== Calb2 – Calretinin in Mus musculus ==

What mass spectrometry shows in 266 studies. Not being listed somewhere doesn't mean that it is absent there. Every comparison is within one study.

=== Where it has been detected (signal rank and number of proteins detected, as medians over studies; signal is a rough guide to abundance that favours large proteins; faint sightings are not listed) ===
* dentate gyrus granule cell layer: #28 of 3700 (1 study)
* olfactory bulb: #38 of 4800 (2 studies, 29 to 48)
* cultured hippocampal neurons: #58 of 4400 (1 study)
* midbrain: #75 of 5100 (1 study)
* cerebellum: #88 of 3500 (12 studies, middle half 68 to 120)
* hypothalamus: #120 of 3900 (9 studies, middle half 97 to 200)
* hippocampal neurons: #190 of 7300 (2 studies, 49 to 330)
* thalamus: #190 of 5200 (2 studies, 150 to 230)
* ventral tegmental area: #150 of 3200 (1 study)
* retina: #170 of 3800 (14 studies, middle half 140 to 370)
* neural retina: #220 of 6200 (2 studies, 120 to 330)
* spinal cord: #160 of 3300 (6 studies, 53 to 770)
* medial forebrain bundle: #130 of 1500 (1 study)
* ventral mesencephalon: #140 of 1500 (1 study)
* inhibitory forebrain neurons: #240 of 3800 (1 study)
* Purkinje cells: #230 of 2600 (1 study)
* cortex: #270 of 3400 (4 studies, 130 to 450)
* forebrain: #330 of 4700 (2 studies, 220 to 450)
* brain: #330 of 4400 (45 studies, middle half 200 to 560)
* brainstem: #360 of 5000 (2 studies, 140 to 570)
* cochlea: #200 of 1300 (1 study)
* nucleus accumbens: #260 of 1700 (4 studies, 170 to 780)
* circle of Willis: #540 of 4000 (1 study)
* hippocampus: #580 of 4100 (47 studies, middle half 400 to 900)
* large intestine: #780 of 7300 (1 study)
* sciatic nerve: #690 of 5500 (6 studies, 420 to 1500)
* cortico-hippocampal neurons: #580 of 3800 (1 study)
* cortical cultures: #640 of 4200 (1 study)
* frontal cortex: #660 of 4200 (3 studies, 520 to 2200)
* striatum: #750 of 5100 (9 studies, middle half 210 to 880)
* peripheral nerve: #580 of 2900 (1 study)
* dentate gyrus: #660 of 3800 (2 studies, 450 to 860)
* caudate putamen: #430 of 1500 (1 study)
* hippocampal CA pyramidal cell layer: #690 of 3800 (1 study)
* cortical cultures (Mus musculus with Human alphaherpesvirus 1): #790 of 4100 (1 study)
* astrocytes: #970 of 6200 (1 study)
* prefrontal cortex: #930 of 5600 (4 studies, 540 to 1300)
* cortical neurons: #950 of 5500 (7 studies, 880 to 3300)
* suprachiasmatic nucleus: #500 of 1500 (1 study)
* cerebral cortex: #950 of 4800 (14 studies, middle half 540 to 1100)
* neuroblastoma tumor: #1300 of 8200 (2 studies, 1200 to 1500)
* medial prefrontal cortex: #800 of 2400 (1 study)
* colon: #1100 of 4400 (8 studies, middle half 930 to 1400)
* cerebrospinal fluid: #780 of 1900 (3 studies, 330 to 930)
* jejunum: #1600 of 7600 (2 studies, 1300 to 1900)
* corpus callosum: #1300 of 5100 (2 studies, 1300 to 1400)
* dorsal root ganglion: #1800 of 7900 (3 studies, 800 to 3400)
* intestine: #1700 of 7600 (3 studies, 1600 to 2000)
* cecum: #1300 of 4200 (1 study)
* pluripotent stem cells: #1700 of 7000 (1 study)
* proximal colon: #1800 of 5900 (1 study)
* forebrain excitatory neurons: #1600 of 4700 (1 study)
* brain endothelial cells: #2100 of 7200 (1 study)
* small intestine: #2000 of 6000 (2 studies, 1500 to 2500)
* primary neurons: #2500 of 9200 (1 study)
* hippocampal slice culture: #1100 of 1800 (1 study)
* embryonic cerebral cortex: #2400 of 6200 (2 studies, 2300 to 2500)
* neocortex: #2200 of 5100 (1 study)
* mixed forebrain culture: #1800 of 3300 (1 study)
* distal colon: #2500 of 6000 (1 study)
* cortical GFP-negative cells: #2200 of 4700 (1 study)
* heart: #3000 of 5600 (2 studies, 1500 to 4500)
* ileum: #3200 of 6100 (1 study)
* embryonic stem cells: #3200 of 5300 (7 studies, 2300 to 5000)
* microglia: #3400 of 6000 (5 studies, 2000 to 4900)
* embryo head: #4200 of 7400 (1 study)
* spinal cord stem cell cultures: #4500 of 7700 (1 study)
* spinal cord macrophages: #5400 of 8400 (1 study)
* anterior presomitic mesoderm: #5300 of 7800 (1 study)

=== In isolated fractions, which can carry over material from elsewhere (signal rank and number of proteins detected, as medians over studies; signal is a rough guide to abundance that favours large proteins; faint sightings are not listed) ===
* hippocampus, cytosol: #160 of 7800 (1 study)
* cerebral cortex, cytosol: #190 of 8200 (1 study)
* cortical cultures, culture medium (Mus musculus with Human alphaherpesvirus 1): #120 of 2600 (1 study)
* brain, synaptic vesicles: #150 of 3100 (1 study)
* striatum, synaptosomes: #310 of 7800 (1 study)
* cerebellum, synaptic membranes: #200 of 3000 (1 study)
* inferior colliculus, synaptosome-enriched P2 fraction: #270 of 4700 (1 study)
* cortical cultures, culture medium: #210 of 2500 (1 study)
* cerebral cortex, synaptosomes: #390 of 8100 (1 study)
* hippocampus, soluble fraction: #200 of 1500 (1 study)
* hippocampus, synaptosomes: #400 of 5000 (3 studies, 360 to 820)
* spinal cord, insoluble fraction: #420 of 3800 (1 study)
* brain, mitochondria: #360 of 2400 (3 studies, 360 to 410)
* brain and spinal cord, myelin: #530 of 4400 (1 study)
* brain, extracellular vesicles: #390 of 2100 (3 studies, 380 to 570)
* synaptosomes: #490 of 3000 (1 study)
* retina, membranes: #590 of 4200 (1 study)
* striatum synaptosomes, synaptosomes: #520 of 2500 (1 study)
* brain, synaptoneurosomes: #710 of 4300 (1 study)
* brain, synaptosomes: #480 of 1800 (1 study)
* cortical neuron neurites, neurites: #760 of 4500 (1 study)
* cerebral cortex, synaptoneurosomes: #1100 of 8600 (1 study)
* cortical neuron soma, soma: #1100 of 5800 (1 study)
* hippocampus, FACS-sorted mossy fiber synaptosomes: #720 of 2400 (1 study)
* brain, membranes: #930 of 3400 (3 studies, 180 to 1100)

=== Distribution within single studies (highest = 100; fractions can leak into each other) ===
* cerebellum 100, lung 36, liver 19, heart 18, down to spleen 12
* brain 100, kidney 20, liver 19
* cerebellum 100, hippocampus 20, cerebral cortex 17
* brain 100, liver 8, kidney 8
* brain 100, large intestine 33, small intestine 14, stomach 2
* dorsal spinal cord 100, sciatic nerve 53, dorsal root ganglion 9, paw skin 1
* fractions of neural stem cells: cytosol 100, whole 46, nucleus 14
* cerebellum 100, olfactory bulb 74, tectum 69, septum 59, down to frontal cortex 16

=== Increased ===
* brain of C57BL/6J mice | 4 weeks vs 1 week of age | 2.6-fold (n=9)
* 46C mouse embryonic stem cells | 2i + LIF medium vs serum + LIF medium | 1.7-fold (n=2)
* mouse E14 embryonic stem cells | mTOR inhibitor (48 h) vs untreated | 3-fold (n=3)
* neocortex lysate of CD-1 mice | E15.5 vs E14 | 2-fold (n=3)
* retina of dark-reared C57BL/6J mice at about postnatal day 37 | rd10 retinal degeneration vs wild type, both dark-reared | 1.5-fold (n=4)
* sciatic nerve of C57BL/6J mice | 14-week-old vs 4-week-old females | 2-fold (n=3)
* in vitro cultured undifferentiated spermatogonia from mouse testis | retinoic acid (36 h) vs untreated | 1.9-fold (n=3)

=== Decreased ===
* myelin purified from brains of mice | Fa2h knockout vs wild type, at 13 months of age | 1.5-fold (n=3)
* crude synaptic vesicle fraction from brains of mice | 3 months vs 1 month old, wild type | 2.3-fold (n=3)
* cochleae of male BALB/c mice vs cochleae of adult male BALB/c mice | neonatal vs normal-hearing adult | 15-fold (n=3)
* decellularized extracellular matrix of colon from mice | DSS colitis day 80 vs healthy | 3.1-fold (n=5)
* L3-5 dorsal root ganglia of 4-week-old male mice | spared nerve injury vs sham, 14 days after surgery | 1.5-fold (n=6)
* cortex of E15.5 mouse embryos | Yamanaka factor induction (i4F-NES) vs control | 1.9-fold (n=4)
* mouse embryonic stem cells (E14TG2a) differentiated towards epiblast-like cells | 24 h of epiblast-like cell induction vs untreated | 4-fold (n=4)
* mouse embryonic stem cells (E14TG2a) differentiated towards epiblast-like cells | 72 h of epiblast-like cell induction vs untreated | quantified only in 0 min (n=4)
* epiblast-like cells differentiated for 48 h from mouse J1 embryonic stem cells vs naive mouse J1 embryonic stem cells cultured in 2i/LIF | epiblast-like cells (48 h differentiation) vs naive embryonic stem cells, both wild type | 5-fold (n=3)
* mouse embryonic stem cell-derived gastruloids | 48 h vs 0 h | quantified only in 0 h (n=3)
* mouse embryonic stem cell-derived gastruloids | 72 h vs 0 h | quantified only in 0 h (n=3)
* mouse embryonic stem cell-derived gastruloids | 120 h vs 0 h | quantified only in 0 h (n=3)
* intestinal epithelial cells isolated from the colon of mice | wild-type Citrobacter rodentium infection vs uninfected | 1.8-fold (n=2)
* YFP-high sorted Purkinje neurons of mice | Mfn2 knockout vs control, at 8 weeks | 1.9-fold (n=3)
* sciatic nerve tissue of adult mice | low-pain neuromas vs uninjured intact nerves | 1.4-fold (n=6)
* sciatic nerve tissue of adult mice | high-pain neuromas vs uninjured intact nerves | 1.4-fold (n=6)
* sorted male germ cells from mouse testis | early pachytene vs zygotene spermatocytes | 1.5-fold (n=3)

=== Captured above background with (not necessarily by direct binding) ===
* streptavidin pull-downs from brainstem of adult mice | TH-Cre;Rosa26-TurboID biotinylated-protein pull-down vs wild-type without TurboID | 3.5-fold (n=3)
* streptavidin pull-downs from cortex of adult mice | Camk2a-TurboID neuron pull-down vs no-TurboID control pull-down | 35-fold (n=3)
* streptavidin pull-downs of TurboID-biotinylated proteins from hippocampus-cortex of adult C57BL/6J mice expressing TurboID in neurons after 5 days of biotin in drinking water | BIN1 isoform 1-TurboID vs cytosolic TurboID proximity labeling | 2.9-fold (n=9)
* streptavidin pull-downs from medial forebrain bundle of adult mice with APEX2 expressed in dopaminergic neurons | APEX2 labeling vs APEX2-negative control | 7.9-fold (n=4)
* streptavidin pull-downs from ventral midbrain of adult mice with APEX2 expressed in dopaminergic neurons | APEX2 labeling vs APEX2-negative control | 8.8-fold (n=4)

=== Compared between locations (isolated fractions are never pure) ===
* Mus musculus | brain capillary fraction vs whole brain lysate | 16-fold lower (n=4)
* Mus musculus | isolated brain endothelial cells vs full brain tissue | 45-fold lower (n=4)
* Mus musculus synaptic membranes | cerebellum vs hippocampus, males | 19-fold higher (n=4)
* Mus musculus | cerebellum vs frontal cortex | 5.9-fold higher (n=8)
* Mus musculus | GFP-positive interneurons vs GFP-negative cells, both from sham mice | 5.4-fold higher (n=6)
* Mus musculus | GFP-positive interneurons vs GFP-negative cells, both sham | 5.6-fold higher (n=6)
* Mus musculus | cTECs vs mTECs | 3.1-fold lower (n=3)
* Mus musculus | dentate gyrus granule cells vs CA pyramidal cells | 16-fold higher (n=2)
* Mus musculus | distal vs proximal colon epithelium | 1.9-fold lower (n=4)
* Mus musculus | dorsal spinal cord vs dorsal root ganglia | 11-fold higher (n=6)
* Mus musculus | kidney vs brain | 5.2-fold lower (n=2)
* Mus musculus | kidney vs brain | 13-fold lower (n=2)
* Mus musculus | liver vs brain | 5.2-fold lower (n=2)
* Mus musculus | liver vs brain | 12-fold lower (n=2)
* mouse neural stem cells | nucleus vs whole cell input | 3.1-fold lower (n=4)
* mouse neural stem cells | nucleus vs cytosol | 6.7-fold lower (n=4)
* Mus musculus | outer nuclear layer vs photoreceptor segments, in control mice | 4.4-fold higher (n=6)
* Mus musculus | telencephalon vs cerebellum | 5-fold lower (n=4)